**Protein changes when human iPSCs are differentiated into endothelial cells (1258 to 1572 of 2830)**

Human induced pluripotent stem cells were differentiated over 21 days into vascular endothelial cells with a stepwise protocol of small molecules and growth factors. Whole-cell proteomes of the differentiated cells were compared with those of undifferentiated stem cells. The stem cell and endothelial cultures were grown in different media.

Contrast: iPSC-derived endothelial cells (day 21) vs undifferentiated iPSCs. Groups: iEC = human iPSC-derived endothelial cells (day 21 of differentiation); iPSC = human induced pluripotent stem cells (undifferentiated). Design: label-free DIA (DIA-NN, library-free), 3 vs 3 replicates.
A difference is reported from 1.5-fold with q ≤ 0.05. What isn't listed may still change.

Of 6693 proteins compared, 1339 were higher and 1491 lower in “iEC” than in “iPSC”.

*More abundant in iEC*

| Gene name | Factor | Consistent replicates |
| --- | --- | --- |
| EPDR1 | 4.4× | 3/3 |
| AP1M1 | 4.4× | 3/3 |
| ANKRD52 | 4.4× | 3/3 |
| FKBP10 | 4.4× | 3/3 |
| EPM2AIP1 | 4.4× | 3/3 |
| ARPC1B | 4.4× | 3/3 |
| FAM210B | 4.4× | 3/3 |
| STIM1 | 4.4× | 3/3 |
| LAMB1 | 4.4× | 3/3 |
| TBC1D2B | 4.4× | 3/3 |
| CPNE2 | 4.4× | 3/3 |
| SCRN3 | 4.3× | 3/3 |
| CCNY | 4.3× | 3/3 |
| RETSAT | 4.3× | 3/3 |
| LYSMD3 | 4.3× | 3/3 |
| PLEKHA3 | 4.3× | 3/3 |
| ANPEP | 4.3× | 3/3 |
| PRR14 | 4.3× | 3/3 |
| ITCH | 4.3× | 3/3 |
| SGPP1 | 4.3× | 3/3 |
| EEA1 | 4.3× | 3/3 |
| DCAF5 | 4.3× | 3/3 |
| SLC30A7 | 4.3× | 3/3 |
| CNTNAP5 | 4.3× | 3/3 |
| MYH3/MYH9/MYH10/… | 4.3× | 3/3 |
| REXO2 | 4.3× | 3/3 |
| ST7 | 4.3× | 3/3 |
| PDE3A | 4.2× | 2/2 |
| PLIN3 | 4.2× | 3/3 |
| CSPG4 | 4.2× | 3/3 |
| SEC16A | 4.2× | 3/3 |
| BPNT2 | 4.2× | 3/3 |
| MIGA1 | 4.2× | 3/3 |
| SLC12A6/SLC12A4 | 4.2× | 3/3 |
| CYRIA | 4.2× | 3/3 |
| SEPTIN11 | 4.2× | 3/3 |
| DEGS1 | 4.2× | 3/3 |
| HIP1R | 4.2× | 3/3 |
| GNA11 | 4.2× | 3/3 |
| ETFRF1 | 4.2× | 3/3 |
| UBE2J1 | 4.2× | 3/3 |
| JAG1 | 4.2× | 3/3 |
| VAMP2/VAMP3 | 4.1× | 3/3 |
| ERGIC1 | 4.1× | 3/3 |
| ATP2B4 | 4.1× | 3/3 |
| STAM2 | 4.1× | 3/3 |
| FAHD1 | 4.1× | 3/3 |
| TBC1D20 | 4.1× | 3/3 |
| SUMF1 | 4.1× | 3/3 |
| DERL2 | 4.1× | 3/3 |
| PALM2AKAP2 | 4.1× | 3/3 |
| DYNC1LI2 | 4.1× | 3/3 |
| MAP1B | 4.1× | 3/3 |
| ARHGAP1 | 4.1× | 3/3 |
| FCHO2 | 4× | 3/3 |
| CD59 | 4× | 3/3 |
| BCAR1 | 4× | 3/3 |
| NCKAP5 | 4× | 3/3 |
| POGLUT3 | 4× | 3/3 |
| DECR1 | 4× | 3/3 |
| ERLEC1 | 4× | 3/3 |
| UPP1 | 4× | 3/3 |
| RIOK3 | 4× | 3/3 |
| CAP1 | 4× | 3/3 |
| STK38 | 4× | 3/3 |
| RAB5C | 4× | 3/3 |
| MMP2 | 4× | 3/3 |
| TMEM43 | 4× | 3/3 |
| TPM2/TPM4 | 4× | 3/3 |
| HPCAL1 | 4× | 3/3 |
| FNDC3A | 4× | 3/3 |
| CCN1 | 4× | 3/3 |
| GIT2 | 4× | 3/3 |
| NANS | 3.9× | 3/3 |
| UBE2B | 3.9× | 2/2 |
| SCRN1 | 3.9× | 3/3 |
| MROH1 | 3.9× | 3/3 |
| FHL1 | 3.9× | 3/3 |
| PPP1R9B | 3.9× | 3/3 |
| FGD5 | 3.9× | 3/3 |
| CLDN1 | 3.9× | 3/3 |
| IDH3G | 3.9× | 3/3 |
| CLIC1 | 3.9× | 3/3 |
| ARHGEF12 | 3.9× | 3/3 |
| TUBB3 | 3.9× | 3/3 |
| ERO1B/ERO1A | 3.9× | 3/3 |
| GRAMD2B | 3.8× | 3/3 |
| ITGB6 | 3.8× | 3/3 |
| TXNDC5 | 3.8× | 3/3 |
| PHLDB2 | 3.8× | 3/3 |
| GOLGA3 | 3.8× | 3/3 |
| RABGGTA | 3.8× | 3/3 |
| MAP3K20 | 3.8× | 3/3 |
| PXDN | 3.8× | 3/3 |
| SLC35D2 | 3.8× | 3/3 |
| PRKAR1A | 3.8× | 3/3 |
| ERGIC3 | 3.8× | 3/3 |
| GUK1 | 3.8× | 3/3 |
| PEAK1 | 3.8× | 3/3 |
| MAVS | 3.8× | 3/3 |
| DSTN | 3.8× | 3/3 |
| JAK2 | 3.8× | 3/3 |
| CASKIN2 | 3.8× | 3/3 |
| FRMD6 | 3.8× | 3/3 |
| DPP9 | 3.8× | 3/3 |
| ASPH | 3.7× | 3/3 |
| SCARB2 | 3.7× | 3/3 |
| LRCH1 | 3.7× | 3/3 |
| MGAT2 | 3.7× | 3/3 |
| CAT | 3.7× | 3/3 |
| LRRFIP1 | 3.7× | 3/3 |
| RAB29/RAB38/RAB32 | 3.7× | 3/3 |
| ANXA5 | 3.7× | 3/3 |
| TDG | 3.7× | 3/3 |
| PARVB | 3.7× | 3/3 |
| COPS7A | 3.7× | 3/3 |
| PNP | 3.7× | 3/3 |
| NUDT4 | 3.7× | 3/3 |
| TMF1 | 3.7× | 3/3 |
| B3GAT3 | 3.6× | 3/3 |
| PIGG | 3.6× | 3/3 |
| UNC5B | 3.6× | 3/3 |
| MAN1B1 | 3.6× | 3/3 |
| TBCEL | 3.6× | 3/3 |
| HDLBP | 3.6× | 3/3 |
| GBA1 | 3.6× | 3/3 |
| ACOT9 | 3.6× | 3/3 |
| MFSD1 | 3.6× | 3/3 |
| SEC11C | 3.6× | 3/3 |
| FERMT2 | 3.6× | 3/3 |
| HAGH | 3.6× | 3/3 |
| ARPC3 | 3.6× | 3/3 |
| NACC2 | 3.6× | 3/3 |
| DDHD2 | 3.6× | 3/3 |
| COMMD4 | 3.6× | 3/3 |
| AGAP3 | 3.6× | 3/3 |
| UVRAG | 3.6× | 3/3 |
| SAR1B | 3.6× | 3/3 |
| RCN3 | 3.6× | 3/3 |
| ARF4 | 3.6× | 3/3 |
| MAP1LC3A | 3.6× | 3/3 |
| AP1S1 | 3.6× | 3/3 |
| TOR1B | 3.6× | 3/3 |
| GLIPR2 | 3.5× | 3/3 |
| HACD1 | 3.5× | 3/3 |
| PGM2 | 3.5× | 3/3 |
| BICD2 | 3.5× | 3/3 |
| ABLIM1 | 3.5× | 3/3 |
| SCYL1 | 3.5× | 3/3 |
| RAB5B | 3.5× | 3/3 |
| GOLT1B | 3.5× | 3/3 |
| ARHGEF7 | 3.5× | 3/3 |
| SLAIN2 | 3.5× | 3/3 |
| SNX3 | 3.5× | 3/3 |
| FKBP14 | 3.5× | 3/3 |
| ZMAT4 | 3.5× | 3/3 |
| TMEM184C | 3.5× | 3/3 |
| EHHADH | 3.5× | 3/3 |

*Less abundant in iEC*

| Gene name | Factor | Consistent replicates |
| --- | --- | --- |
| KDM2A | 4× | 3/3 |
| HCLS1 | 4× | 3/3 |
| MORF4L1 | 4× | 3/3 |
| HSPA2 | 4× | 3/3 |
| EXOSC9 | 4× | 3/3 |
| TRIM2 | 4× | 2/2 |
| LLGL1 | 4× | 3/3 |
| NOP9 | 4× | 3/3 |
| AKAP1 | 4× | 3/3 |
| TTF2 | 4× | 3/3 |
| ZNF845 | 4× | 3/3 |
| NFRKB | 4× | 3/3 |
| DDX21 | 4× | 3/3 |
| RRP15 | 4× | 3/3 |
| ZBTB10 | 4× | 3/3 |
| PTPRF | 4× | 3/3 |
| SMC5 | 4× | 3/3 |
| ARHGEF16 | 4× | 3/3 |
| DCAF1 | 3.9× | 3/3 |
| RBM47 | 3.9× | 3/3 |
| GTF3C4 | 3.9× | 3/3 |
| ZNF131 | 3.9× | 3/3 |
| EHMT2 | 3.9× | 3/3 |
| SAFB | 3.9× | 3/3 |
| RBM14 | 3.9× | 3/3 |
| AP1G2 | 3.9× | 3/3 |
| ACTR5 | 3.9× | 3/3 |
| CBLL1 | 3.9× | 3/3 |
| REXO4 | 3.9× | 3/3 |
| SMARCB1 | 3.9× | 3/3 |
| NOC2L | 3.9× | 3/3 |
| SIRT1 | 3.8× | 3/3 |
| NOL10 | 3.8× | 3/3 |
| SUPT16H | 3.8× | 3/3 |
| TRIM71 | 3.8× | 2/2 |
| NDC1 | 3.8× | 3/3 |
| RTTN | 3.8× | 2/2 |
| PNO1 | 3.8× | 3/3 |
| UNG | 3.8× | 3/3 |
| POLR2H | 3.8× | 3/3 |
| SAT2 | 3.8× | 2/2 |
| MTA1 | 3.8× | 3/3 |
| DHX40 | 3.8× | 3/3 |
| EXOSC5 | 3.8× | 3/3 |
| SMC4 | 3.8× | 3/3 |
| SLX9 | 3.8× | 3/3 |
| ARID1B | 3.8× | 3/3 |
| ASF1B | 3.8× | 2/2 |
| FTSJ3 | 3.8× | 3/3 |
| CHD1 | 3.8× | 3/3 |
| NOS3 | 3.8× | 2/2 |
| DDX54 | 3.8× | 3/3 |
| CHAMP1 | 3.8× | 3/3 |
| EDRF1 | 3.8× | 3/3 |
| UTP15 | 3.7× | 3/3 |
| CYB5R2 | 3.7× | 3/3 |
| PACSIN3 | 3.7× | 3/3 |
| HK2 | 3.7× | 3/3 |
| CABIN1 | 3.7× | 3/3 |
| CHD4 | 3.7× | 3/3 |
| PPM1B | 3.7× | 3/3 |
| MFGE8 | 3.7× | 3/3 |
| SSRP1 | 3.7× | 3/3 |
| IQCB1 | 3.7× | 2/2 |
| ZBTB43 | 3.7× | 2/2 |
| UBTF | 3.7× | 3/3 |
| ISCA1 | 3.7× | 3/3 |
| RIOX1 | 3.7× | 3/3 |
| WDR75 | 3.7× | 3/3 |
| RTN4IP1 | 3.7× | 3/3 |
| CXXC1 | 3.7× | 3/3 |
| LNX2 | 3.7× | 2/2 |
| STMN1 | 3.7× | 3/3 |
| DNTTIP2 | 3.7× | 3/3 |
| UTP25 | 3.7× | 3/3 |
| GLYR1 | 3.6× | 3/3 |
| SETDB1 | 3.6× | 3/3 |
| NDRG2 | 3.6× | 2/2 |
| PRKCI | 3.6× | 3/3 |
| AAAS | 3.6× | 3/3 |
| THY1 | 3.6× | 3/3 |
| ADNP | 3.6× | 3/3 |
| CCNC | 3.6× | 2/2 |
| TMA16 | 3.6× | 3/3 |
| PLEKHG3 | 3.6× | 3/3 |
| SAFB2 | 3.6× | 3/3 |
| SLC2A1 | 3.6× | 3/3 |
| NLN | 3.6× | 3/3 |
| PROM1 | 3.6× | 2/2 |
| SORL1 | 3.6× | 2/2 |
| FGFR1 | 3.6× | 2/2 |
| THOC2 | 3.6× | 3/3 |
| TRRAP | 3.6× | 3/3 |
| SETD2 | 3.6× | 3/3 |
| DDX52 | 3.6× | 3/3 |
| PGAP1 | 3.6× | 3/3 |
| SLC11A2 | 3.6× | 3/3 |
| ZNF423 | 3.6× | 2/2 |
| TUT4 | 3.6× | 3/3 |
| HMOX1 | 3.6× | 3/3 |
| PLBD1 | 3.6× | 3/3 |
| EBNA1BP2 | 3.6× | 3/3 |
| CNNM3 | 3.6× | 2/2 |
| EYA3 | 3.6× | 3/3 |
| HNRNPC | 3.6× | 3/3 |
| NT5DC1 | 3.5× | 3/3 |
| UTP6 | 3.5× | 3/3 |
| PES1 | 3.5× | 3/3 |
| COA7 | 3.5× | 3/3 |
| CROCC | 3.5× | 3/3 |
| YTHDC1 | 3.5× | 3/3 |
| RRP12 | 3.5× | 3/3 |
| PLEKHA5 | 3.5× | 2/2 |
| TWNK | 3.5× | 3/3 |
| RCL1 | 3.5× | 3/3 |
| TTI1 | 3.5× | 3/3 |
| ZNF638 | 3.5× | 3/3 |
| XPO5 | 3.5× | 3/3 |
| WDR46 | 3.5× | 3/3 |
| TOP2B | 3.5× | 3/3 |
| CHD8 | 3.5× | 3/3 |
| SRSF12 | 3.5× | 3/3 |
| MGST1 | 3.5× | 3/3 |
| POLR2G | 3.5× | 3/3 |
| HNRNPH3 | 3.5× | 3/3 |
| CTSV | 3.5× | 3/3 |
| CGNL1 | 3.5× | 3/3 |
| PTPN2 | 3.5× | 3/3 |
| CPSF2 | 3.5× | 3/3 |
| TBRG1 | 3.5× | 3/3 |
| TAF5 | 3.5× | 3/3 |
| FGF2 | 3.4× | 3/3 |
| TOP1 | 3.4× | 3/3 |
| CHD6 | 3.4× | 3/3 |
| UTP4 | 3.4× | 3/3 |
| TTF1 | 3.4× | 2/2 |
| PRDM10 | 3.4× | 3/3 |
| GNL3L | 3.4× | 3/3 |
| BSG | 3.4× | 3/3 |
| RPRD1A | 3.4× | 3/3 |
| DESI2 | 3.4× | 3/3 |
| ATPAF1 | 3.4× | 3/3 |
| NOL6 | 3.4× | 3/3 |
| NSMCE1 | 3.4× | 3/3 |
| GTF3C5 | 3.4× | 3/3 |
| HMGB3 | 3.4× | 3/3 |
| STAG1 | 3.4× | 3/3 |
| SLC26A6 | 3.4× | 3/3 |
| PWP2 | 3.4× | 3/3 |
| SDAD1 | 3.4× | 3/3 |
| RBM19 | 3.4× | 3/3 |
| FBLL1/FBL | 3.4× | 3/3 |
| MRM2 | 3.4× | 3/3 |
| POLR1G | 3.4× | 3/3 |
| SUDS3 | 3.4× | 3/3 |
| MATR3 | 3.4× | 3/3 |
| SELENOH | 3.4× | 3/3 |